Nitrogen starvation versus nitrogen-replete control in atg7 Arabidopsis thaliana plants (1 to 216 of 3031)

Whole Arabidopsis thaliana plants lacking ATG7, and therefore unable to carry out autophagy, were compared under nitrogen starvation and nitrogen-replete control conditions. Autophagy normally helps plants remobilise nitrogen from chloroplasts and other cellular components during deprivation. The comparison shows the proteome response to nitrogen limitation in its absence.

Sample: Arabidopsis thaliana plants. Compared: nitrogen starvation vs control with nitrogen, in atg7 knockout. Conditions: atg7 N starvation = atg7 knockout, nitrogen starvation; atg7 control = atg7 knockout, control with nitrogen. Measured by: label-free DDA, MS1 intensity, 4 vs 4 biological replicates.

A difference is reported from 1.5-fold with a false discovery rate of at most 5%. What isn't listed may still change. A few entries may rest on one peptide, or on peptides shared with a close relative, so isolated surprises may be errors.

Of 6275 proteins tested, 1372 were higher and 1659 lower in “atg7 N starvation” than in “atg7 control”.

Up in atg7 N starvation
* GLN1-4 Glutamine synthetase cytosolic isozyme 1-4 [Q9FMD9]	570x, 4/4 agree
* GSH3 Probable glutamate dehydrogenase 3 [Q9S7A0]	510x, 4/4 agree
* SAG12 Senescence-specific cysteine protease SAG12 [Q9FJ47]	460x, 4/4 agree
* AT4G12290.1 Copper Amine Oxidase	330x, 4/4 agree
* JAL9 Jacalin-related lectin 9 [F4IB95]	180x, 4/4 agree
* GLP9 Germin-like protein subfamily 1 member 8 [Q9LEA7]	87x, 4/4 agree
* At2g02400 NAD(P)-binding Rossmann-fold superfamily protein [AT2G02400]	82x, 4/4 agree
* At5g53420 CONSTANS, CO-like and TOC1 motif [AT5G53420]	79x, 4/4 agree
* F6'H1 Feruloyl CoA ortho-hydroxylase 1 [Q9LHN8]	72x, 4/4 agree
* At2g05260 (thale cress) hypothetical protein [AT2G05260]	71x, 4/4 agree
* At5g18640 Alpha/beta-Hydrolases superfamily protein [AT5G18640]	60x, 4/4 agree
* IPSP Metal-independent phosphoserine phosphatase [F4KI56]	58x, 4/4 agree
* NSP3 Thiohydroximate-O-sulfate sulfur/sulfate-lyase (nitrile-forming) NSP3 [O04318]	54x, 4/4 agree
* At1g61730 Probable transcription factor At1g61730 [Q9SYA9]	53x, 4/4 agree
* At5g38020 At5g38020 [AT5G38020]	40x, 4/4 agree
* PXG3 Probable peroxygenase 3 [O22788]	39x, 4/4 agree
* AMC6 Metacaspase-6 [O64519]	36x, 4/4 agree
* SYP122 Syntaxin-122 [Q9SVC2]	35x, 4/4 agree
* PP2A8 Protein PHLOEM PROTEIN 2-LIKE A8 [Q9FHE9]	34x, 4/4 agree
* BG2 Glucan endo-1,3-beta-glucosidase, acidic isoform [P33157]	32x, 4/4 agree
* VPS60-2 Vacuolar protein sorting-associated protein 60.2 [Q9FMC5]	32x, 3/3 agree
* PXMT1 Paraxanthine methyltransferase 1 [Q9C9M3]	31x, 4/4 agree
* LWD1 WD repeat-containing protein LWD1 [Q9LPV9]	31x, 4/4 agree
* At5g28830 Calcium-binding EF hand family protein [AT5G28830]	26x, 4/4 agree
* At5g10910 Chloroplast MraW-Like [AT5G10910]	24x, 3/3 agree
* AMC9 Metacaspase-9 [Q9FYE1]	22x, 4/4 agree
* At4g32940 Vacuolar-processing enzyme gamma-isozyme [Q39119]	22x, 4/4 agree
* SRG1 Protein SRG1 [Q39224]	22x, 4/4 agree
* PARG2 Probable poly(ADP-ribose) glycohydrolase 2 [Q8VYA1]	21x, 4/4 agree
* PPA4 Soluble inorganic pyrophosphatase 4 [Q9LFF9]	21x, 4/4 agree
* GOLS4 Galactinol synthase 4 [O22693]	19x, 4/4 agree
* LLG1 GPI-anchored protein LLG1 [Q9FKT1]	18x, 4/4 agree
* IBR5 Protein-tyrosine-phosphatase IBR5 [Q84JU4]	18x, 4/4 agree
* JAL16 Jacalin-related lectin 16 [O80735]	17x, 4/4 agree
* AOX1A Ubiquinol oxidase 1a, mitochondrial [Q39219]	17x, 4/4 agree
* At1g08125 S-adenosyl-L-methionine-dependent methyltransferases superfamily protein [AT1G08125]	17x, 4/4 agree
* DMR6 Protein DOWNY MILDEW RESISTANCE 6 [Q9FLV0]	17x, 4/4 agree
* At1g77520 At1g77520 [AT1G77520]	16x, 4/4 agree
* UEV1A Ubiquitin-conjugating enzyme E2 variant 1A [Q93YP0]	16x, 4/4 agree
* GSTU4 Glutathione S-transferase U4 [Q9ZW27]	16x, 4/4 agree
* ARD1 Acireductone dioxygenase 1 [O48707]	16x, 4/4 agree
* ASMT Acetylserotonin O-methyltransferase [Q9T003]	16x, 4/4 agree
* UGT84A4 UDP-glycosyltransferase 84A4 [O23402]	16x, 4/4 agree
* PER15 Peroxidase 15 [Q9SI16]	15x, 4/4 agree
* At1g72910 Disease resistance protein, putative [AT1G72910]	15x, 4/4 agree
* At2g43465 RNA-binding ASCH domain protein [AT2G43465]	15x, 4/4 agree
* At1g26690 Transmembrane emp24 domain-containing protein p24delta9 [Q9LQY3]	14x, 4/4 agree
* IPS1 Inositol-3-phosphate synthase isozyme 1 [P42801]	14x, 4/4 agree
* TPR4 Topless-related protein 4 [Q27GK7]	14x, 4/4 agree
* AKR4C9 NADPH-dependent aldo-keto reductase, chloroplastic [Q0PGJ6]	14x, 4/4 agree
* RFS1 Probable galactinol--sucrose galactosyltransferase 1 [Q84VX0]	14x, 4/4 agree
* At3g26250 Cysteine/Histidine-rich C1 domain family protein [AT3G26250]	13x, 3/3 agree
* At5g38900 Protein Disulfide Isomerase [AT5G38900]	13x, 4/4 agree
* At5g24810 ABC1 family protein [AT5G24810]	13x, 4/4 agree

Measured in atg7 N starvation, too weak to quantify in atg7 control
* CAD8 Cinnamyl alcohol dehydrogenase 8 [Q02972]	4/4 replicates
* RABE1D Ras-related protein RABE1d [Q9LZD4]	4/4 replicates
* RNS1 Ribonuclease 1 [P42813]	4/4 replicates
* At3g60415 Phosphoglycerate mutase family protein [AT3G60415]	4/4 replicates
* At1g04970 Putative BPI/LBP family protein At1g04970 [Q9MAU5]	4/4 replicates
* At4g31570 Nucleoporin [AT4G31570]	4/4 replicates
* GPT2 Glucose-6-phosphate/phosphate translocator 2, chloroplastic [Q94B38]	4/4 replicates
* At4g22110 Alcohol dehydrogenase-like 5 [Q0V7W6]	4/4 replicates
* LHT1 Lysine histidine transporter 1 [Q9FKS8]	4/4 replicates
* CCR3 Putative serine/threonine-protein kinase-like protein CCR3 [Q9LY50]	4/4 replicates
* LTP4 Non-specific lipid-transfer protein 4 [Q9LLR6]	4/4 replicates
* At5g07475 At5g07475 [AT5G07475]	4/4 replicates
* At3g17365 S-adenosyl-L-methionine-dependent methyltransferases superfamily protein [AT3G17365]	4/4 replicates
* 3AT1 Coumaroyl-CoA:anthocyanidin 3-O-glucoside-6''-O-coumaroyltransferase 1 [Q9ZWB4]	4/4 replicates
* At4g19720 Glycosyl hydrolase family protein with chitinase insertion domain [AT4G19720]	4/4 replicates
* GSTU28 Glutathione S-transferase U28 [Q9C8M3]	4/4 replicates
* CRK25 Cysteine-rich receptor-like protein kinase 25 [Q9M0X5]	4/4 replicates
* PELPK1 Protein PELPK1 [Q9LXB8]	4/4 replicates
* JAL8 Jacalin-related lectin 8 [F4IB94]	4/4 replicates
* MPT2 Mitochondrial phosphate carrier protein 2, mitochondrial [Q9M2Z8]	4/4 replicates
* UGT74F1 Flavonol 7-O-beta-glucosyltransferase UGT74F1 [O22820]	4/4 replicates
* NATA1 L-ornithine N5-acetyltransferase NATA1 [Q9ZV05]	4/4 replicates
* AVT6A Amino acid transporter AVT6A [Q9LI61]	4/4 replicates
* MET3 DNA (cytosine-5)-methyltransferase 3 [Q9T0I1]	4/4 replicates
* At4g20390 CASP-like protein 1B2 [Q9SUP0]	4/4 replicates
* At5g56570 F-box/FBD/LRR-repeat protein At5g56570 [Q9FJV1]	4/4 replicates
* At3g62290 ADP-ribosylation factor A1E [AT3G62290]	4/4 replicates
* At1g80130 F18B13.21 protein [AT1G80130]	4/4 replicates
* LRR1 Leucine-rich repeat protein 1 [Q9FPJ5]	4/4 replicates
* At5g17570 TatD related DNase [AT5G17570]	4/4 replicates
* UBC6 Ubiquitin-conjugating enzyme E2 6 [P42750]	4/4 replicates
* At1g29025 Calcium-binding EF-hand family protein [AT1G29025]	4/4 replicates
* SOBIR1 Leucine-rich repeat receptor-like serine/threonine/tyrosine-protein kinase SOBIR1 [Q9SKB2]	4/4 replicates
* WAK1 Wall-associated receptor kinase 1 [Q39191]	4/4 replicates
* At4g03480 Ankyrin repeat family protein [AT4G03480]	4/4 replicates
* BSK8 Serine/threonine-protein kinase BSK8 [Q9FHD7]	4/4 replicates
* AT2G39210.1 PICLORAM RESISTANT30	4/4 replicates
* At5g10780 ER membrane protein complex subunit 4 [AT5G10780]	4/4 replicates
* PLP2 Patatin-like protein 2 [O48723]	4/4 replicates
* At4g24160 1-acylglycerol-3-phosphate O-acyltransferase [O22975]	4/4 replicates
* RGTB2 Geranylgeranyl transferase type-2 subunit beta 2 [Q9LHL5]	4/4 replicates
* At5g37980 Enoyl reductase (ER) domain-containing protein [AT5G37980]	4/4 replicates
* At1g08940 Phosphoglycerate mutase-like protein AT74H [O04035]	4/4 replicates
* ICS1 Isochorismate synthase 1, chloroplastic [Q9S7H8]	4/4 replicates
* FMOGS-OX2 Flavin-containing monooxygenase FMO GS-OX2 [Q94K43]	4/4 replicates
* At5g48380 Probably inactive leucine-rich repeat receptor-like protein kinase At5g48380 [Q9ASS4]	4/4 replicates
* GPDHC1 Glycerol-3-phosphate dehydrogenase [NAD(+)] GPDHC1, cytosolic [O22216]	4/4 replicates
* ATG1A Serine/threonine-protein kinase ATG1a [Q94C95]	4/4 replicates
* RD19C Probable cysteine protease RD19C [Q9SUL1]	4/4 replicates
* At1g24430 F21J9.9 [AT1G24430]	4/4 replicates
* At5g43910 PfkB-like carbohydrate kinase family protein [AT5G43910]	4/4 replicates
* NCER2 Neutral ceramidase 2 [Q304B9]	4/4 replicates
* TAR4 Tryptophan aminotransferase-related protein 4 [Q93Z38]	4/4 replicates
* At3g15650 Alpha/beta-Hydrolases superfamily protein [AT3G15650]	4/4 replicates

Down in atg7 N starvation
* IPT9 tRNA dimethylallyltransferase 9 [Q9C5J6]	730x, 3/3 agree
* AGP31 Non-classical arabinogalactan protein 31 [Q9FZA2]	90x, 4/4 agree
* rpoB DNA-directed RNA polymerase subunit beta [P50546]	72x, 2/2 agree
* At3g15680 At3g15680 [AT3G15680]	64x, 4/4 agree
* REC2 Protein REDUCED CHLOROPLAST COVERAGE 2 [F4JKH6]	55x, 4/4 agree
* At3g22120 cell wall-plasma membrane linker protein [AT3G22120]	55x, 4/4 agree
* CHLH Magnesium-chelatase subunit ChlH, chloroplastic [Q9FNB0]	54x, 4/4 agree
* CAO Signal recognition particle 43 kDa protein, chloroplastic [O22265]	54x, 4/4 agree
* At5g46580 Pentatricopeptide repeat-containing protein At5g46580, chloroplastic [Q9LS25]	54x, 4/4 agree
* CP29A 29 kDa ribonucleoprotein, chloroplastic [Q43349]	53x, 4/4 agree
* PDF1B Peptide deformylase 1B, chloroplastic/mitochondrial [Q9FUZ2]	53x, 4/4 agree
* PER31 Peroxidase 31 [Q9LHA7]	51x, 4/4 agree
* EMB2761 Threonine--tRNA ligase, chloroplastic/mitochondrial 2 [F4IFC5]	44x, 4/4 agree
* PAP4 Purple acid phosphatase 4 [Q8VYU7]	42x, 4/4 agree
* At1g19110 Inter-alpha-trypsin inhibitor heavy chain-like protein [AT1G19110]	42x, 2/2 agree
* At2g39670 Radical SAM superfamily protein [AT2G39670]	42x, 2/2 agree
* rpoC2 DNA-directed RNA polymerase subunit beta'' [P56764]	40x, 4/4 agree
* PRORP1 Proteinaceous RNase P 1, chloroplastic/mitochondrial [Q66GI4]	39x, 4/4 agree
* At3g12080 embryo defective 2738 [AT3G12080]	38x, 4/4 agree
* IJ Protein Iojap, chloroplastic [Q9LDY9]	36x, 4/4 agree
* RH3 DEAD-box ATP-dependent RNA helicase 3, chloroplastic [Q8L7S8]	36x, 4/4 agree
* At1g12800 S1 domain-containing RBP [AT1G12800]	34x, 4/4 agree
* RBCS-1B Ribulose bisphosphate carboxylase small subunit 1B, chloroplastic [P10796]	31x, 4/4 agree
* At5g46420 Uncharacterized protein At5g46420 [AT5G46420]	31x, 3/3 agree
* At1g33811 GDSL esterase/lipase At1g33811 [Q8L5Z1]	29x, 3/3 agree
* CLPB4 Chaperone protein ClpB4, mitochondrial [Q8VYJ7]	29x, 4/4 agree
* At3g58660 (thale cress) hypothetical protein [AT3G58660]	29x, 4/4 agree
* FDH 3-ketoacyl-CoA synthase 10 [Q570B4]	27x, 4/4 agree
* At5g19750 Peroxisomal membrane 22 kDa (Mpv17/PMP22) family protein [AT5G19750]	27x, 4/4 agree
* RFS6 Probable galactinol--sucrose galactosyltransferase 6 [Q8RX87]	27x, 4/4 agree
* DXS 1-deoxy-D-xylulose-5-phosphate synthase, chloroplastic [Q38854]	26x, 4/4 agree
* PAP8 Probable plastid-lipid-associated protein 8, chloroplastic [Q941D3]	26x, 4/4 agree
* PER44 Peroxidase 44 [Q93V93]	25x, 4/4 agree
* THO2 THO complex subunit 2 [F4IAT2]	25x, 4/4 agree
* At3g21300 tRNA methyltransferase 2a [AT3G21300]	25x, 4/4 agree
* At4g15770 At4g15770 [AT4G15770]	25x, 4/4 agree
* BAM9 Inactive beta-amylase 9 [Q8VYW2]	25x, 4/4 agree
* XTH4 Xyloglucan endotransglucosylase/hydrolase protein 4 [Q39099]	25x, 4/4 agree
* RFC3 Protein REGULATOR OF FATTY ACID COMPOSITION 3, chloroplastic [Q948R9]	24x, 4/4 agree
* PHOX1 Protein PHOX1 [F4IRM4]	23x, 3/3 agree
* DGR2 Protein DUF642 L-GALACTONO-1,4-LACTONE-RESPONSIVE GENE 2 [Q94F20]	22x, 4/4 agree
* At3g12030 Calcium load-activated calcium channel [AT3G12030]	22x, 4/4 agree
* APUM24 Pumilio homolog 24 [Q9LRZ3]	22x, 2/2 agree
* KAT1 3-ketoacyl-CoA thiolase 1, peroxisomal [Q8LF48]	22x, 2/2 agree
* At3g19508 LYR motif-containing protein At3g19508 [Q1G3M2]	21x, 4/4 agree
* PORB Protochlorophyllide reductase B, chloroplastic [P21218]	21x, 4/4 agree
* At1g62780 Dimethylallyl, adenosine tRNA methylthiotransferase [AT1G62780]	21x, 4/4 agree
* AT2G35660.1	21x, 4/4 agree
* RS2Z33 Serine/arginine-rich splicing factor RS2Z33 [Q8VYA5]	21x, 4/4 agree
* At1g15730 At1g15730/F7H2_7 [AT1G15730]	20x, 4/4 agree
* TOPP6 Serine/threonine-protein phosphatase PP1 isozyme 6 [P48486]	20x, 4/4 agree
* RBCS-3B Ribulose bisphosphate carboxylase small subunit 3B, chloroplastic [P10798]	20x, 4/4 agree
* At2g07020 RING-type E3 ubiquitin transferase [AT2G07020]	20x, 4/4 agree
* At3g10405 At3g10405 [AT3G10405]	20x, 4/4 agree

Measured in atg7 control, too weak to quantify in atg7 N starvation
* At4g17560 Large ribosomal subunit protein bL19cz [Q8W463]	4/4 replicates
* At4g01037 Protein WHAT'S THIS FACTOR 1 homolog, chloroplastic [A0MFS5]	4/4 replicates
* RNC1 Ribonuclease III domain-containing protein RNC1, chloroplastic [Q9SZV0]	4/4 replicates
* PUMPKIN Uridylate kinase PUMPKIN, chloroplastic [Q9LSA9]	4/4 replicates
* FDC2 Ferredoxin C 2, chloroplastic [Q9C7Y4]	4/4 replicates
* AT5G36080.1	4/4 replicates
* ORRM6 Organelle RRM domain-containing protein 6, chloroplastic [Q9FX45]	4/4 replicates
* ROSY1 MD-2-related lipid-recognition protein ROSY1 [Q9AST8]	4/4 replicates
* At4g26370 Antitermination NusB domain-containing protein [AT4G26370]	4/4 replicates
* At1g06760 Histone H1.1 [P26568]	4/4 replicates
* At5g33406 HAT dimerization domain-containing protein / transposase-like protein [AT5G33406]	4/4 replicates
* KIN12C Kinesin-like protein KIN-12C [Q27IK7]	4/4 replicates
* At3g04650 AT3g04650/F7O18_13 [AT3G04650]	4/4 replicates
* MIP3 Sec1 family domain-containing protein MIP3 [F4IP69]	4/4 replicates
* AT5G57860.2	4/4 replicates
* GGH3 Probable gamma-glutamyl hydrolase 3 [Q9ZV85]	4/4 replicates
* AT1G70200.1 HIGH PHOTOSYNTHETIC EFFICIENCY 1	4/4 replicates
* PP7 Serine/threonine-protein phosphatase 7 [Q9FN02]	4/4 replicates
* PORC Protochlorophyllide reductase C, chloroplastic [O48741]	4/4 replicates
* Y3IP1 Ycf3-interacting protein 1, chloroplastic [Q9LU01]	4/4 replicates
* At1g53900 Translation initiation factor eIF2B subunit alpha [AT1G53900]	4/4 replicates
* At5g26110 non-specific serine/threonine protein kinase [AT5G26110]	4/4 replicates
* At2g34050 ATP synthase mitochondrial F1 complex assembly factor 1 [AT2G34050]	4/4 replicates
* At3g23450 Uncharacterized protein At3g23450 [AT3G23450]	4/4 replicates
* BGAL10 Beta-galactosidase 10 [Q9FN08]	4/4 replicates
* ATAB2 Protein TAB2 homolog, chloroplastic [Q9SFB3]	4/4 replicates
* At4g03150 Uncharacterized protein [AT4G03150]	4/4 replicates
* PER8 Peroxidase 8 [Q9LNL0]	4/4 replicates
* At1g18250 Thaumatin-like protein [P50699]	4/4 replicates
* ASN1 Asparagine synthetase [glutamine-hydrolyzing] 1 [P49078]	4/4 replicates
* GLUTRBP Glutamyl-tRNA reductase-binding protein, chloroplastic [Q9LU39]	4/4 replicates
* RH5 DEAD-box ATP-dependent RNA helicase 5 [Q9C551]	4/4 replicates
* AT5G11480.1	4/4 replicates
* At2g03980 GDSL esterase/lipase At2g03980 [Q9SIF5]	4/4 replicates
* At5g05210 AT5g05210/K2A11_8 [AT5G05210]	4/4 replicates
* DCL Protein DCL homolog, chloroplastic [Q9C642]	4/4 replicates
* SCL33 Serine/arginine-rich SC35-like splicing factor SCL33 [Q9SEU4]	4/4 replicates
* At4g31170 RAF-like MAPKKK 28 [AT4G31170]	4/4 replicates
* BRM ATP-dependent helicase BRM [Q6EVK6]	4/4 replicates
* AT1G15420.1 LANT-SPECIFIC COMPONENT OF THE PRE- rRNA PROCESSING COMPLEX1	4/4 replicates
* CNX2 GTP 3',8-cyclase, mitochondrial [Q39055]	4/4 replicates
* CLC-A Chloride channel protein CLC-a [P92941]	4/4 replicates
* At4g00780 MATH domain-containing protein [AT4G00780]	4/4 replicates
* AT4G39960.2 DNA J protein A5	4/4 replicates
* AT3G57000.1	4/4 replicates
* MEE40 Pentatricopeptide repeat-containing protein At3g53700, chloroplastic [Q9LFF1]	4/4 replicates
* MRL7L Thioredoxin-like fold domain-containing protein MRL7L, chloroplastic [Q9SKB6]	4/4 replicates
* At4g32590 2Fe-2S ferredoxin-type domain-containing protein [AT4G32590]	4/4 replicates
* MGH3 Histone H3-like 2 [Q9FXI7]	4/4 replicates
* At5g52960 (thale cress) hypothetical protein [AT5G52960]	4/4 replicates
* MEE14 CCG-binding protein 1 [Q9XIM0]	4/4 replicates
* AT3G11450.1 ZUOTIN-RELATED FACTOR 1a, gonidialess A/Zuotin related factor A1	4/4 replicates
* GGT1 Glutathione hydrolase 1 [Q8VYW6]	4/4 replicates
* CDKC-2 Cyclin-dependent kinase C-2 [Q8W4P1]	4/4 replicates

Nitrogen-remobilisation and senescence markers rise most: cytosolic glutamine synthetase GLN1-4, glutamate dehydrogenase 3 and the senescence protease SAG12 each increase several hundredfold, and the amino acid transporter LHT1 was detected only under starvation. Plastid gene-expression machinery falls, including the plastid RNA polymerase subunit rpoB and chloroplast ribonucleoproteins, as does the chlorophyll-pathway enzyme CHLH.